## PA5330 – DUF4124 domain-containing protein, Pseudomonas aeruginosa

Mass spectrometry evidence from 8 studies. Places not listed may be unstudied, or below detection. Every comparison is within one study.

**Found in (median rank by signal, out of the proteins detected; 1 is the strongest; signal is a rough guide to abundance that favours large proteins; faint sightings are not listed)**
- cultured cells (Pseudomonas aeruginosa with Pseudomonas phage WCHPA-P1) | rank 1300 of 3400 (1 study)
- cultured cells | rank 1500 of 3300 (7 studies, 900 to 1700)
- cultured cells (Pseudomonas aeruginosa with Pseudomonas phage phiKZ) | rank 1500 of 3300 (1 study)
- intracellular in epithelial cells (Pseudomonas aeruginosa with Homo sapiens) | rank 2300 of 4200 (1 study)

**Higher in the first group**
- Pseudomonas aeruginosa clinical isolate LESB58 grown in cation-adjusted Mueller-Hinton broth; hydrogen peroxide (2 h) vs untreated 2 h control: 1.6x (n=4)
- Pseudomonas aeruginosa PAO1 cells; 10 µM D3 vs DMSO: 1.9x (n=4)

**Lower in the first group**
- Pseudomonas aeruginosa clinical isolate LESB58 grown in cation-adjusted Mueller-Hinton broth; aztreonam (4 h) vs untreated 4 h control: 7.1x (n=4)
- Pseudomonas aeruginosa clinical isolate LESB58 grown in cation-adjusted Mueller-Hinton broth; carbenicillin (4 h) vs untreated 4 h control: 5.5x (n=4)
- Pseudomonas aeruginosa clinical isolate LESB58 grown in cation-adjusted Mueller-Hinton broth; piperacillin (4 h) vs untreated 4 h control: 6.2x (n=4)